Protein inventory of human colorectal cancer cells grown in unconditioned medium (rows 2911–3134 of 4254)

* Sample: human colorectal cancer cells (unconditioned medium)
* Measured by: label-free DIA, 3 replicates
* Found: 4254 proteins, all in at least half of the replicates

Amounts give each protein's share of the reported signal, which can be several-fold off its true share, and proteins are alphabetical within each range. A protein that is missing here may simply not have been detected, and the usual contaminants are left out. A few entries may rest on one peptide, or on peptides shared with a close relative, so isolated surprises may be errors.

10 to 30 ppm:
Angio-associated migratory cell protein (AAMP) [Q13685]; Iron-sulfur clusters transporter ABCB7, mitochondrial (ABCB7) [O75027]; Multidrug resistance-associated protein 1 (ABCC1) [P33527]; Abl interactor 2 (ABI2) [Q9NYB9]; BRISC complex subunit Abraxas 2 (ABRAXAS2) [Q15018]; 3-ketoacyl-CoA thiolase, mitochondrial (ACAA2) [P42765]; long-chain-fatty-acid--CoA ligase (ACSL1) [D6RER0]; Adenosine deaminase (ADA) [P00813]; 2-aminoethanethiol dioxygenase (ADO) [Q96SZ5]; Ferroptosis suppressor protein 1 (AIFM2) [Q9BRQ8]; Methylthioribulose-1-phosphate dehydratase (APIP) [Q96GX9]; Amyloid-beta precursor protein (APP) [P05067]; DCC-interacting protein 13-alpha (APPL1) [Q9UKG1]; AT-rich interactive domain-containing protein 1A (ARID1A) [O14497]; Beta-arrestin-1 (ARRB1) [P49407]; Activating signal cointegrator 1 complex subunit 2 (ASCC2) [Q9H1I8]; Argininosuccinate lyase (ASL) [P04424]; Autophagy-related protein 16-1 (ATG16L1) [Q676U5]; Ataxin 2 (ATXN2) [A0A2R8Y5A6]; Methylglutaconyl-CoA hydratase, mitochondrial (AUH) [Q13825].
Lipid droplet-regulating VLDL assembly factor AUP1 (AUP1) [Q9Y679]; BRISC and BRCA1-A complex member 1 (BABAM1) [Q9NWV8]; Bromodomain adjacent to zinc finger domain protein 2A (BAZ2A) [Q9UIF9]; Basal cell adhesion molecule (BCAM) [P50895]; Branched-chain-amino-acid aminotransferase, mitochondrial (BCAT2) [O15382]; Branched-chain alpha-ketoacid dehydrogenase kinase (BCKDK) [O14874]; UPF0690 protein C1orf52 (C1orf52) [Q8N6N3]; UPF0489 protein C5orf22 (C5orf22) [Q49AR2]; Coiled-coil domain-containing protein 22 (CCDC22) [O60826]; CD109 antigen (CD109) [Q6YHK3]; Ubiquitin-conjugating enzyme E2 R1 (CDC34) [P49427]; Cyclin-dependent kinase 5 (CDK5) [Q00535]; CCAAT/enhancer-binding protein zeta (CEBPZ) [Q03701]; Centrosomal protein of 170 kDa (CEP170) [Q5SW79]; MICOS complex subunit MIC25 (CHCHD6) [Q9BRQ6]; Chitinase domain-containing protein 1 (CHID1) [Q9BWS9]; CAP-Gly domain-containing linker protein 1 (CLIP1) [P30622]; Cytoplasmic linker 2, isoform CRA_b (CLIP2) [A0A140VJG6]; Polyribonucleotide 5'-hydroxyl-kinase Clp1 (CLP1) [Q92989]; Citramalyl-CoA lyase, mitochondrial (CLYBL) [Q8N0X4].
Coilin (COIL) [P38432]; Coronin-1A (CORO1A) [P31146]; Coronin-7 (CORO7) [P57737]; Cytochrome c oxidase subunit 7A2-like, mitochondrial (COX7A2L) [O14548]; Cysteine and glycine-rich protein 2 (CSRP2) [Q16527]; Cystathionine gamma-lyase (CTH) [P32929]; CTP synthase 2 (CTPS2) [Q9NRF8]; Coxsackievirus and adenovirus receptor (CXADR) [P78310]; Deoxycytidine kinase (DCK) [P27707]; Dynactin subunit 4 (DCTN4) [Q9UJW0]; Dihydroorotate dehydrogenase (quinone), mitochondrial (DHODH) [Q02127]; Dehydrogenase/reductase SDR family member 4 (DHRS4) [Q9BTZ2]; DnaJ homolog subfamily C member 2 (DNAJC2) [Q99543]; Segment polarity protein dishevelled homolog DVL-2 (DVL2) [O14641]; Ephrin-B1 (EFNB1) [P98172]; EH domain-binding protein 1-like protein 1 (EHBP1L1) [Q8N3D4]; Translation initiation factor eIF2B subunit alpha (EIF2B1) [Q14232]; Epidermal growth factor receptor kinase substrate 8-like protein 1 (EPS8L1) [Q8TE68]; Espin (ESPN) [B1AK53]; Exocyst complex component 4 (EXOC4) [Q96A65].
Exocyst complex component 6B (EXOC6B) [Q9Y2D4]; FHF complex subunit HOOK interacting protein 2A (FHIP2A) [Q5W0V3]; Four and a half LIM domains protein 2 (FHL2) [Q14192]; Peptidyl-prolyl cis-trans isomerase FKBP10 (FKBP10) [Q96AY3]; Fibronectin type-III domain-containing protein 3A (FNDC3A) [Q9Y2H6]; Protein farnesyltransferase/geranylgeranyltransferase type-1 subunit alpha (FNTA) [P49354]; Frataxin, mitochondrial (FXN) [Q16595]; Lysosomal acid glucosylceramidase (GBA1) [P04062]; Ribosome-releasing factor 2, mitochondrial (GFM2) [Q969S9]; Glycerol-3-phosphate acyltransferase 3 (GPAT3) [Q53EU6]; Glypican-1 (GPC1) [P35052]; Progranulin (GRN) [P28799]; General transcription factor IIE subunit 1 (GTF2E1) [P29083]; General transcription factor 3C polypeptide 5 (GTF3C5) [Q9Y5Q8]; Histone H2A type 2-B (H2AC21) [Q8IUE6]; Very-long-chain (3R)-3-hydroxyacyl-CoA dehydratase 2 (HACD2) [Q6Y1H2]; Abasic site processing protein HMCES (HMCES) [Q96FZ2]; Protein Hook homolog 1 (HOOK1) [Q9UJC3]; HCLS1-binding protein 3 (HS1BP3) [Q53T59]; Huntingtin-interacting protein K (HYPK) [Q9NX55].
DNA-binding protein inhibitor ID-1 (ID1) [P41134]; Immediate early response 3-interacting protein 1 (IER3IP1) [Q9Y5U9]; Gamma-interferon-inducible lysosomal thiol reductase (IFI30) [P13284]; NF-kappa-B essential modulator (IKBKG) [Q9Y6K9]; Integrator complex subunit 11 (INTS11) [Q5TA45]; Integrator complex subunit 8 (INTS8) [Q75QN2]; Interferon regulatory factor 2-binding protein 1 (IRF2BP1) [Q8IU81]; Iron-sulfur cluster assembly enzyme ISCU (ISCU) [Q9H1K1]; Lysine-specific histone demethylase 1A (KDM1A) [O60341]; Kinesin-like protein KIF2C (KIF2C) [Q99661]; Chromosome-associated kinesin KIF4A (KIF4A) [O95239]; Kinesin-like protein KIFC1 (KIFC1) [Q9BW19]; EKC/KEOPS complex subunit LAGE3 (LAGE3) [Q14657]; Laminin subunit beta-1 (LAMB1) [P07942]; Laminin subunit gamma-1 (LAMC1) [P11047]; Ragulator complex protein LAMTOR2 (LAMTOR2) [Q9Y2Q5]; Ribosomal biogenesis protein LAS1L (LAS1L) [Q9Y4W2]; RNA polymerase-associated protein LEO1 (LEO1) [Q8WVC0]; Lysophosphatidylcholine acyltransferase 2 (LPCAT2) [Q7L5N7]; Leucine-rich repeat-containing protein 40 (LRRC40) [Q9H9A6].
U6 snRNA-associated Sm-like protein LSm1 (LSM1) [O15116]; Putative RNA-binding protein Luc7-like 1 (LUC7L) [Q9NQ29]; Microtubule-associated protein 1B (MAP1B) [P46821]; Serine/threonine-protein kinase MARK2 (MARK2) [Q7KZI7]; Cell surface glycoprotein MUC18 (MCAM) [P43121]; Methyl-CpG-binding protein 2 (MECP2) [P51608]; Mediator of RNA polymerase II transcription subunit 16 (MED16) [Q9Y2X0]; eEF1A lysine and N-terminal methyltransferase (METTL13) [Q8N6R0]; N(6)-adenosine-methyltransferase non-catalytic subunit METTL14 (METTL14) [Q9HCE5]; N(6)-adenosine-methyltransferase catalytic subunit METTL3 (METTL3) [Q86U44]; Major facilitator superfamily domain-containing protein 10 (MFSD10) [Q14728]; Mitochondrial genome maintenance exonuclease 1 (MGME1) [Q9BQP7]; DNA-3-methyladenine glycosylase (MPG) [P29372]; Double-strand break repair protein MRE11 (MRE11) [P49959]; MRG/MORF4L-binding protein (MRGBP) [Q9NV56]; Large ribosomal subunit protein uL24m (MRPL24) [Q96A35]; Small ribosomal subunit protein mS35 (MRPS35) [P82673]; Translation initiation factor IF-2, mitochondrial (MTIF2) [P46199]; Matrix-remodeling-associated protein 7 (MXRA7) [P84157]; Unconventional myosin-Ie (MYO1E) [Q12965].
Neuronal calcium sensor 1 (NCS1) [P62166]; NADH dehydrogenase [ubiquinone] 1 beta subcomplex subunit 7 (NDUFB7) [P17568]; NF-X1-type zinc finger protein NFXL1 (NFXL1) [Q6ZNB6]; NIF3-like protein 1 (NIF3L1) [Q9GZT8]; Nucleolar protein 10 (NOL10) [Q9BSC4]; Neuroplastin (NPTN) [Q9Y639]; Nuclear pore complex protein Nup214 (NUP214) [P35658]; 2'-5'-oligoadenylate synthase 3 (OAS3) [Q9Y6K5]; Origin recognition complex subunit 4 (ORC4) [O43929]; ORM1-like protein 3 (ORMDL3) [Q8N138]; tRNA N6-adenosine threonylcarbamoyltransferase (OSGEP) [Q9NPF4]; 3-oxoacyl-[acyl-carrier-protein] synthase, mitochondrial (OXSM) [Q9NWU1]; Protein kinase C and casein kinase substrate in neurons protein 3 (PACSIN3) [Q9UKS6]; Poly(A)-specific ribonuclease PARN (PARN) [O95453]; Pyruvate carboxylase, mitochondrial (PC) [P11498]; PHD finger protein 23 (PHF23) [Q9BUL5]; PH-interacting protein (PHIP) [Q8WWQ0]; E3 SUMO-protein ligase PIAS1 (PIAS1/PIAS2) [O75925]; Phosphoinositide 3-kinase regulatory subunit 4 (PIK3R4) [Q99570]; Peptidyl-prolyl cis-trans isomerase NIMA-interacting 1 (PIN1) [Q13526].
Cytosolic phospholipase A2 (PLA2G4A) [P47712]; Pleiotropic regulator 1 (PLRG1) [O43660]; RNA-binding protein PNO1 (PNO1) [Q9NRX1]; DNA-directed RNA polymerase II subunit RPB4 (POLR2D) [O15514]; Peptidyl-prolyl cis-trans isomerase E (PPIE) [Q9UNP9]; Peptidyl-prolyl cis-trans isomerase-like 4 (PPIL4) [Q8WUA2]; Protein phosphatase 1B (PPM1B) [O75688]; Serine/threonine-protein phosphatase 2A 56 kDa regulatory subunit epsilon isoform (PPP2R5E) [Q16537]; Serine/threonine-protein phosphatase 4 regulatory subunit 2 (PPP4R2) [Q9NY27]; Serine/threonine-protein phosphatase 6 regulatory subunit 1 (PPP6R1) [Q9UPN7]; Serine/threonine-protein phosphatase 6 regulatory subunit 2 (PPP6R2) [O75170]; Protein kinase A-alpha (PRKACA) [Q15136]; Ras-related protein Rab-1A (RAB1A) [P62820]; Ras-related protein Rab-23 (RAB23) [Q9ULC3]; RNA-binding protein 33 (RBM33) [Q96EV2]; Retinol dehydrogenase 14 (RDH14) [Q9HBH5]; Ribosomal oxygenase 2 (RIOX2) [Q8IUF8]; Regulator of microtubule dynamics protein 3 (RMDN3) [Q96TC7]; Ribonuclease H2 subunit A (RNASEH2A) [O75792]; Ribose-5-phosphate isomerase (RPIA) [P49247].
Ribonuclease P protein subunit p38 (RPP38) [P78345]; Replication termination factor 2 (RTF2) [Q9BY42]; Rhotekin (RTKN) [Q9BST9]; Retinoic acid receptor RXR-beta (RXRB) [P28702]; Phosphatidylinositol-3-phosphatase SAC1 (SACM1L) [Q9NTJ5]; Lysosome membrane protein 2 (SCARB2) [Q14108]; Protein sel-1 homolog 1 (SEL1L) [Q9UBV2]; Septin-8 (SEPTIN8) [Q92599]; Actin-histidine N-methyltransferase (SETD3) [Q86TU7]; Sideroflexin-3 (SFXN3) [Q9BWM7]; Endophilin-B1 (SH3GLB1) [Q9Y371]; Sedoheptulokinase (SHPK) [Q9UHJ6]; SLAIN motif-containing protein 2 (SLAIN2) [Q9P270]; Mitochondrial carnitine/acylcarnitine carrier protein (SLC25A20) [O43772]; Equilibrative nucleoside transporter 1 (SLC29A1) [Q99808]; Zinc transporter 7 (SLC30A7) [Q8NEW0]; Choline transporter-like protein (SLC44A2) [A0A024R798]; Kanadaptin (SLC4A1AP) [Q9BWU0]; Ribosome biogenesis protein SLX9 homolog (SLX9) [Q9NSI2]; SWI/SNF-related matrix-associated actin-dependent regulator of chromatin subfamily A member 1 (SMARCA1) [P28370].
Synaptosomal-associated protein 29 (SNAP29) [O95721]; Sterol O-acyltransferase 1 (SOAT1) [P35610]; Transcription factor Sp1 (SP1) [P08047]; STAM-binding protein (STAMBP) [O95630]; Starch-binding domain-containing protein 1 (STBD1) [O95210]; Stomatin (STOM) [P27105]; Striatin-interacting protein 1 (STRIP1) [Q5VSL9]; Deoxyribonuclease TATDN1 (TATDN1) [Q6P1N9]; Protein THEM6 (THEM6) [Q8WUY1]; Cytotoxic granule associated RNA binding protein TIA1 (TIA1) [P31483]; Mitochondrial import inner membrane translocase subunit Tim23 (TIMM23/TIMM23B) [O14925]; Mitochondrial import inner membrane translocase subunit Tim9 (TIMM9) [Q9Y5J7]; Tight junction protein 1 (TJP1) [Q07157]; Transmembrane protein 160 (TMEM160) [Q9NX00]; Transmembrane protein 201 (TMEM201) [Q5SNT2]; Transmembrane protein 214 (TMEM214) [Q6NUQ4]; Protein O-mannosyl-transferase TMTC3 (TMTC3) [Q6ZXV5]; Tumor necrosis factor receptor superfamily member 10B (TNFRSF10B) [O14763]; DNA topoisomerase 2-alpha (TOP2A) [P11388]; TRAF-type zinc finger domain-containing protein 1 (TRAFD1) [O14545].
Trafficking protein particle complex subunit 4 (TRAPPC4) [Q9Y296]; E3 ubiquitin-protein ligase TRIM32 (TRIM32) [Q13049]; tRNA (guanine(37)-N(1))-methyltransferase (TRMT5) [Q32P41]; tRNA-splicing endonuclease subunit Sen54 (TSEN54) [Q7Z6J9]; NEDD8-activating enzyme E1 catalytic subunit (UBA3) [Q8TBC4]; Ubiquitin-like modifier-activating enzyme 5 (UBA5) [Q9GZZ9]; Ubiquitin-conjugating enzyme E2 D1 (UBE2D1/UBE2D4) [P51668]; Ubiquitin-conjugating enzyme E2 T (UBE2T) [Q9NPD8]; Uridine-cytidine kinase 2 (UCK2) [Q9BZX2]; Uracil-DNA glycosylase (UNG) [P13051]; Ubiquitin carboxyl-terminal hydrolase 19 (USP19) [O94966]; U3 small nucleolar RNA-associated protein 4 homolog (UTP4) [Q969X6]; U3 small nucleolar RNA-associated protein 6 homolog (UTP6) [Q9NYH9]; WW domain-containing adapter protein with coiled-coil (WAC) [Q9BTA9]; WD repeat-containing protein 55 (WDR55) [Q9H6Y2]; Wolframin (WFS1) [O76024]; Pre-mRNA-splicing factor SYF1 (XAB2) [Q9HCS7]; 3'-5' RNA helicase YTHDC2 (YTHDC2) [Q9H6S0]; Zinc finger C3HC-type protein 1 (ZC3HC1) [Q86WB0]; Zinc finger CCHC domain-containing protein 9 (ZCCHC9) [Q8N567].
Zinc finger CCCH-type with G patch domain-containing protein (ZGPAT) [Q8N5A5]; Zinc finger protein 185 (ZNF185) [O15231]; E3 ubiquitin-protein ligase ZNF598 (ZNF598) [Q86UK7]; Zinc finger protein ZPR1 (ZPR1) [O75312].